**coaD (Phosphopantetheine adenylyltransferase), Pseudomonas putida**

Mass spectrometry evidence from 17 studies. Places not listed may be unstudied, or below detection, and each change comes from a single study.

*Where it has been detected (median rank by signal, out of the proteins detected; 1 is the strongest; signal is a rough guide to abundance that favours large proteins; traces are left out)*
* cultured cells — #360 of 2000 (16 studies, middle half 330 to 400)

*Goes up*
* 2-aminoethylphosphonate as sole phosphorus source vs low phosphate, in membrane-enriched fraction of cultured Pseudomonas putida BIRD-1 ΔaepXVW mutant cells: 7.2x (n=3)

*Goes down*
* 48 h vs 8 h in deepwell plates, in Pseudomonas putida KT2440 engineered strain 2595: 3.1x (n=3)
* 50 uM PQQ vs DMSO, start-phase culture, in Pseudomonas putida KT2440 cells: 1.5x (n=4)